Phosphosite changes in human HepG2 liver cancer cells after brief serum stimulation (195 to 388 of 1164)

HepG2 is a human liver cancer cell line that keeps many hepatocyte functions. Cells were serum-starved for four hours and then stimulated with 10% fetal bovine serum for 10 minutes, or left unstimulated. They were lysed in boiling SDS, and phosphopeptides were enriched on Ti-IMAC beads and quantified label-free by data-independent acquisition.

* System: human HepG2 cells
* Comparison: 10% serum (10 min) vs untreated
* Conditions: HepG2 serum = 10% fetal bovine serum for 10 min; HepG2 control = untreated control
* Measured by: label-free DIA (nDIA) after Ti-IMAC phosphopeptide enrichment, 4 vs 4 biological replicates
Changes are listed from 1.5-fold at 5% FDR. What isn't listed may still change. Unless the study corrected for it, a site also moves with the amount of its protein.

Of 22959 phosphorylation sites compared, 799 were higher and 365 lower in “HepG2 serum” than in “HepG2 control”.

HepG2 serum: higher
* SMPD4 S551 [Q9NXE4]: 26-fold, 4/4 agree, q=0.006
* AP1AR S175 [Q63HQ0]: 25-fold, 4/4 agree, q=0.03
* IGSF1 S1325 [Q8N6C5]: 24-fold, 4/4 agree, q=0.02
* NSD2 S407 [O96028]: 23-fold, 4/4 agree, q=0.008
* PACS2 S368 [Q86VP3]: 23-fold, 4/4 agree, q=0.04
* APOL2 T208 [Q9BQE5]: 23-fold, 4/4 agree, q=0.03
* SIT1 S83 [Q9Y3P8]: 23-fold, 4/4 agree, q=0.05
* GNPAT S345 [O15228]: 23-fold, 4/4 agree, q=0.0005
* AHNAK S5386 [Q09666]: 22-fold, 4/4 agree, q=0.01
* ZNF800 T324 [Q2TB10]: 22-fold, 4/4 agree, q=0.02
* KAT6B S355 [Q8WYB5]: 22-fold, 4/4 agree, q=0.002
* RICTOR S1286 [Q6R327]: 22-fold, 4/4 agree, q=0.04
* CNPY2 S65 [Q9Y2B0]: 22-fold, 4/4 agree, q=0.02
* DOCK6 S2036 [Q96HP0]: 22-fold, 4/4 agree, q=0.02
* SLC7A10 S21 [Q9NS82]: 21-fold, 4/4 agree, q=0.001
* MACO1 S637 [Q8N5G2]: 21-fold, 4/4 agree, q=0.04
* FOSL1 S101 [P15407]: 20-fold, 4/4 agree, q=0.04
* PHACTR4 S147 [Q8IZ21]: 19-fold, 4/4 agree, q=4e-05
* PRPF8 S2094 [Q6P2Q9]: 19-fold, 4/4 agree, q=0.03
* DOCK1 T1772 [Q14185]: 19-fold, 4/4 agree, q=0.0002
* TAF3 S427 [Q5VWG9]: 19-fold, 4/4 agree, q=0.03
* GOLGB1 S2589 [Q14789]: 18-fold, 4/4 agree, q=0.03
* DOCK5 S1789 [Q9H7D0]: 18-fold, 4/4 agree, q=0.0002
* DOCK5 T1794 [Q9H7D0]: 18-fold, 4/4 agree, q=0.0002
* ARHGEF18 S1348 [Q6ZSZ5]: 17-fold, 4/4 agree, q=0.0005
* PELP1 T21 [Q8IZL8]: 17-fold, 4/4 agree, q=0.005
* USP6NL T674 [Q92738]: 17-fold, 4/4 agree, q=0.0004
* DMD Y1552 [P11532]: 17-fold, 4/4 agree, q=0.02
* STAT3 T721 [P40763]: 16-fold, 4/4 agree, q=0.02
* AHNAK S947 [Q09666]: 16-fold, 4/4 agree, q=0.001
* NDRG1 T340 [Q92597]: 16-fold, 4/4 agree, q=0.03
* ETV3 S315 [P41162]: 16-fold, 4/4 agree, q=0.03
* EPPK1 S1390 [P58107]: 16-fold, 4/4 agree, q=0.02
* PLEKHA5 S120 [Q9HAU0]: 15-fold, 4/4 agree, q=0.04
* LMO7 S1563 [Q8WWI1]: 15-fold, 4/4 agree, q=0.01
* CFAP410 S203 [O43822]: 15-fold, 4/4 agree, q=0.03
* LIMK1 S298 [P53667]: 15-fold, 4/4 agree, q=0.04
* MCRIP1 T30 [C9JLW8]: 14-fold, 4/4 agree, q=0.03
* NEO1 S1272 [Q92859]: 14-fold, 4/4 agree, q=0.01
* PKP4 S132 [Q99569]: 14-fold, 4/4 agree, q=0.002
* INPPL1 Y886 [O15357]: 14-fold, 4/4 agree, q=0.003
* RPS6KA1 S369 [Q15418]: 14-fold, 4/4 agree, q=0.0005
* DAPK1 S760 [P53355]: 14-fold, 4/4 agree, q=0.02
* TNS1 T1624 [Q9HBL0]: 14-fold, 4/4 agree, q=0.02
* TYRO3 Y849 [Q06418]: 13-fold, 4/4 agree, q=0.0005
* OTX1 S337 [P32242]: 13-fold, 4/4 agree, q=0.04
* PPP1R13B T476 [Q96KQ4]: 13-fold, 4/4 agree, q=0.01
* MDH2 S326 [P40926]: 13-fold, 4/4 agree, q=0.04
* MTOR T2474 [P42345]: 13-fold, 4/4 agree, q=0.05
* ARHGAP32 S1234 [A7KAX9]: 13-fold, 4/4 agree, q=0.02
* RPS6KA1 T359 [Q15418]: 13-fold, 4/4 agree, q=0.01
* COPA S924 [P53621]: 13-fold, 4/4 agree, q=0.04
* UGDH Y352 [O60701]: 13-fold, 4/4 agree, q=0.02
* KIF16B T1024 [Q96L93]: 13-fold, 4/4 agree, q=0.01
* FARP2 S876 [O94887]: 13-fold, 4/4 agree, q=0.002
* CLTC S70 [Q00610]: 12-fold, 4/4 agree, q=0.05
* HUWE1 T2554 [Q7Z6Z7]: 12-fold, 4/4 agree, q=0.04
* FRS2 S354 [Q8WU20]: 12-fold, 4/4 agree, q=0.006
* GIGYF2 S242 [Q6Y7W6]: 12-fold, 4/4 agree, q=0.003
* RPS9 S163 [P46781]: 12-fold, 4/4 agree, q=0.02
* FOXO3B T117 [A0A2Z4LIS9]: 12-fold, 4/4 agree, q=6e-05
* TBC1D4 T642 [O60343]: 12-fold, 4/4 agree, q=0.0009
* RNF214 S51 [Q8ND24]: 11-fold, 4/4 agree, q=0.04
* CRYBG1 S1133 [Q9Y4K1]: 11-fold, 4/4 agree, q=0.0003
* LIMD1 S296 [Q9UGP4]: 11-fold, 4/4 agree, q=0.009
* CAMSAP3 S362 [Q9P1Y5]: 11-fold, 4/4 agree, q=0.01
* TRAFD1 S470 [O14545]: 11-fold, 4/4 agree, q=0.03
* KRT8 T131 [P05787]: 11-fold, 4/4 agree, q=0.002
* SRCIN1 S343 [Q9C0H9]: 11-fold, 4/4 agree, q=0.05
* PTPN23 T293 [Q9H3S7]: 11-fold, 4/4 agree, q=0.04
* DBNDD1 S121 [Q9H9R9]: 11-fold, 4/4 agree, q=0.0004
* TEAD4 S253 [Q15561]: 11-fold, 4/4 agree, q=0.03
* SOD2 S52 [P04179]: 11-fold, 4/4 agree, q=0.03
* MAST3 S348 [O60307]: 10-fold, 4/4 agree, q=0.01
* MRTFB S66 [Q9ULH7]: 10-fold, 4/4 agree, q=1e-05
* DAB2IP S874 [Q5VWQ8]: 10-fold, 4/4 agree, q=0.01
* CYP51A1 S410 [Q16850]: 9.9-fold, 4/4 agree, q=0.02
* CDCA2 T394 [Q69YH5]: 9.9-fold, 4/4 agree, q=0.02
* KAT7 S162 [O95251]: 9.8-fold, 4/4 agree, q=0.003
* AGFG2 S85 [O95081]: 9.5-fold, 4/4 agree, q=0.04
* AHDC1 Y967 [Q5TGY3]: 9.5-fold, 4/4 agree, q=0.002
* RPTOR T706 [Q8N122]: 9.4-fold, 4/4 agree, q=0.03
* BDP1 S100 [A6H8Y1]: 9.3-fold, 4/4 agree, q=0.001
* ERCC5 S355 [P28715]: 9.3-fold, 4/4 agree, q=0.01
* GAB2 S223 [Q9UQC2]: 9.3-fold, 4/4 agree, q=0.0002
* ATG2B S495 [Q96BY7]: 9.2-fold, 4/4 agree, q=0.0007
* PIK3C2A Y132 [O00443]: 9.1-fold, 4/4 agree, q=0.001
* STIM2 S697 [Q9P246]: 9.1-fold, 4/4 agree, q=0.005
* MPG Y71 [P29372]: 8.9-fold, 4/4 agree, q=0.005
* WIZ S1146 [O95785]: 8.8-fold, 4/4 agree, q=0.03
* ARHGEF12 T703 [Q9NZN5]: 8.7-fold, 4/4 agree, q=0.0003
* NCAPG S818 [Q9BPX3]: 8.7-fold, 4/4 agree, q=0.03
* DNAJB2 S158 [P25686]: 8.6-fold, 4/4 agree, q=0.007
* DUSP6 Y363 [Q16828]: 8.5-fold, 4/4 agree, q=0.001
* SIPA1L3 S1135 [O60292]: 8.4-fold, 4/4 agree, q=0.0003
* GRAMD2B S72 [Q96HH9]: 8.3-fold, 4/4 agree, q=0.003
* AFF4 S1048 [Q9UHB7]: 8.2-fold, 4/4 agree, q=0.05

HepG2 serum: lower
* TCF20 S559 [Q9UGU0]: 18-fold, 4/4 agree, q=0.05
* PDHX T240 [O00330]: 18-fold, 4/4 agree, q=0.01
* PTPN1 S15 [P18031]: 18-fold, 4/4 agree, q=0.0006
* LMTK2 S559 [Q8IWU2]: 18-fold, 4/4 agree, q=0.03
* TNS3 S1293 [Q68CZ2]: 18-fold, 4/4 agree, q=0.008
* IMMT S390 [Q16891]: 18-fold, 4/4 agree, q=0.02
* MCM4 S3 [P33991]: 17-fold, 4/4 agree, q=0.001
* SGPL1 Y550 [O95470]: 17-fold, 4/4 agree, q=0.002
* ZDHHC5 T411 [Q9C0B5]: 17-fold, 4/4 agree, q=0.003
* PPHLN1 S161 [Q8NEY8]: 17-fold, 4/4 agree, q=0.04
* EDC4 S486 [Q6P2E9]: 16-fold, 4/4 agree, q=0.04
* IMMT S388 [Q16891]: 16-fold, 4/4 agree, q=0.009
* TMC7 S72 [Q7Z402]: 16-fold, 4/4 agree, q=0.007
* SSH2 S487 [Q76I76]: 16-fold, 4/4 agree, q=0.04
* NKAP S9 [Q8N5F7]: 16-fold, 4/4 agree, q=0.01
* MADD S830 [Q8WXG6]: 16-fold, 4/4 agree, q=0.04
* UBR5 Y1746 [O95071]: 15-fold, 4/4 agree, q=0.03
* TOP2B Y1238 [Q02880]: 15-fold, 4/4 agree, q=0.005
* PCF11 S494 [O94913]: 15-fold, 4/4 agree, q=0.05
* ARHGAP17 S706 [Q68EM7]: 15-fold, 4/4 agree, q=0.003
* UNC13B S232 [O14795]: 15-fold, 4/4 agree, q=0.03
* MAGI3 S991 [Q5TCQ9]: 14-fold, 4/4 agree, q=0.002
* DCTN1 S1180 [Q14203]: 14-fold, 4/4 agree, q=0.02
* RNF19A Y573 [Q9NV58]: 13-fold, 4/4 agree, q=0.002
* RASA2 S217 [Q15283]: 13-fold, 4/4 agree, q=0.02
* GOLPH3L S112 [Q9H4A5]: 13-fold, 4/4 agree, q=0.02
* KATNB1 T395 [Q9BVA0]: 13-fold, 4/4 agree, q=0.01
* ADD3 T654 [Q9UEY8]: 13-fold, 4/4 agree, q=0.05
* ATP2B1 S8 [P20020]: 13-fold, 4/4 agree, q=0.01
* FARP2 S457 [O94887]: 12-fold, 4/4 agree, q=0.01
* TMEM11 S13 [P17152]: 12-fold, 4/4 agree, q=0.04
* YIPF6 S27 [Q96EC8]: 11-fold, 4/4 agree, q=0.04
* USP10 S5 [Q14694]: 11-fold, 4/4 agree, q=0.02
* JADE2 S117 [Q9NQC1]: 11-fold, 4/4 agree, q=0.05
* YBX1 S174 [P67809]: 10-fold, 4/4 agree, q=0.03
* SRRM2 S1694 [Q9UQ35]: 10-fold, 4/4 agree, q=0.04
* EPHA2 S901 [P29317]: 10-fold, 4/4 agree, q=0.003
* GTF2I S207 [P78347]: 10-fold, 4/4 agree, q=0.05
* NCBP3 T413 [Q53F19]: 9.8-fold, 4/4 agree, q=0.02
* MBD2 S181 [Q9UBB5]: 9.8-fold, 4/4 agree, q=0.04
* CHD8 S2018 [Q9HCK8]: 9.7-fold, 4/4 agree, q=0.04
* NUP50 S52 [Q9UKX7]: 9.7-fold, 4/4 agree, q=0.01
* MFF S95 [Q9GZY8]: 9.1-fold, 4/4 agree, q=0.03
* EXOSC2 S175 [Q13868]: 9-fold, 4/4 agree, q=0.01
* GTF3C2 S167 [Q8WUA4]: 8.5-fold, 4/4 agree, q=0.04
* SORD S211 [Q00796]: 8.5-fold, 4/4 agree, q=0.01
* PHKB S827 [Q93100]: 8.4-fold, 4/4 agree, q=0.006
* TRIM41 S571 [Q8WV44]: 8.3-fold, 4/4 agree, q=0.007
* ZNF407 S1194 [Q9C0G0]: 8.3-fold, 4/4 agree, q=0.04
* LATS1 S289 [O95835]: 7.5-fold, 4/4 agree, q=0.03
* SRRM2 S351 [Q9UQ35]: 7.3-fold, 4/4 agree, q=0.006
* CEP170B S868 [Q9Y4F5]: 7.3-fold, 4/4 agree, q=0.01
* TRIM56 S471 [Q9BRZ2]: 7.2-fold, 4/4 agree, q=4e-05
* DSG2 T645 [Q14126]: 7.2-fold, 4/4 agree, q=0.01
* SRRM2 S992 [Q9UQ35]: 7.1-fold, 4/4 agree, q=0.02
* LIFR Y369 [P42702]: 7-fold, 4/4 agree, q=0.02
* CEP170 T316 [Q5SW79]: 6.8-fold, 4/4 agree, q=0.05
* CLMN S419 [Q96JQ2]: 6.7-fold, 4/4 agree, q=0.03
* MYBBP1A S1314 [Q9BQG0]: 6.7-fold, 4/4 agree, q=0.0002
* SRRM2 T2738 and/or S2740 [Q9UQ35]: 6.6-fold, 4/4 agree, q=0.04
* G2E3 S319 [Q7L622]: 6.5-fold, 4/4 agree, q=0.04
* ASAP1 S13 [Q9ULH1]: 6.5-fold, 4/4 agree, q=0.02
* CIZ1 S838 [Q9ULV3]: 6.4-fold, 4/4 agree, q=0.005
* RPS6KA5 S381 [O75582]: 6.4-fold, 4/4 agree, q=0.03
* FOXO1 S22 [Q12778]: 6.3-fold, 4/4 agree, q=0.02
* CEP85 S270 [Q6P2H3]: 6.1-fold, 4/4 agree, q=0.04
* MCRS1 S85 [Q96EZ8]: 6-fold, 4/4 agree, q=0.03
* PCNP T66 [Q8WW12]: 5.8-fold, 4/4 agree, q=0.04
* PGM2 T59 [Q96G03]: 5.7-fold, 4/4 agree, q=0.01
* CHD9 S2075 and/or S2079 [Q3L8U1]: 5.7-fold, 4/4 agree, q=0.04
* INPPL1 Y987 [O15357]: 5.7-fold, 4/4 agree, q=0.03
* ZC3H3 S552 [Q8IXZ2]: 5.6-fold, 4/4 agree, q=0.02
* PPM1H T113 [Q9ULR3]: 5.5-fold, 4/4 agree, q=0.005
* FLNA S1630 [P21333]: 5.4-fold, 4/4 agree, q=0.05
* ATM S1891 [Q13315]: 5.1-fold, 4/4 agree, q=0.04
* RBM5 S624 [P52756]: 5.1-fold, 4/4 agree, q=0.004
* PCM1 S69 [Q15154]: 5-fold, 4/4 agree, q=0.03
* ALDH2 T356 [P05091]: 5-fold, 4/4 agree, q=0.004
* RPL10 T125 [P27635]: 5-fold, 4/4 agree, q=0.04
* NFAT5 S560 [O94916]: 4.9-fold, 4/4 agree, q=0.04
* SMG8 S895 [Q8ND04]: 4.9-fold, 4/4 agree, q=0.03
* SHB S166 [Q15464]: 4.9-fold, 4/4 agree, q=0.02
* SRRM1 S551 [Q8IYB3]: 4.9-fold, 4/4 agree, q=0.03
* KAT6B S445 [Q8WYB5]: 4.8-fold, 4/4 agree, q=0.04
* SCAF1 S614 [Q9H7N4]: 4.8-fold, 4/4 agree, q=0.05
* SCAF1 S612 [Q9H7N4]: 4.8-fold, 4/4 agree, q=0.05
* GTF3C5 S208 [Q9Y5Q8]: 4.7-fold, 4/4 agree, q=0.01
* STARD13 T579 [Q9Y3M8]: 4.6-fold, 4/4 agree, q=0.03
* FARP1 S20 [Q9Y4F1]: 4.6-fold, 4/4 agree, q=0.003
* RRP1 S383 [P56182]: 4.5-fold, 4/4 agree, q=0.02
* MDH2 S317 [P40926]: 4.5-fold, 4/4 agree, q=0.03
* SRRM1 S560 and/or S562 [Q8IYB3]: 4.4-fold, 4/4 agree, q=0.05
* VAC14 T11 [Q08AM6]: 4.4-fold, 4/4 agree, q=0.04
* SRRM1 S549 [Q8IYB3]: 4.4-fold, 4/4 agree, q=0.03
* FAM171A1 S735 [Q5VUB5]: 4.3-fold, 4/4 agree, q=0.03
* WRAP53 S491 [Q9BUR4]: 4.3-fold, 4/4 agree, q=0.01
* ARAF T253 [P10398]: 4.3-fold, 4/4 agree, q=0.05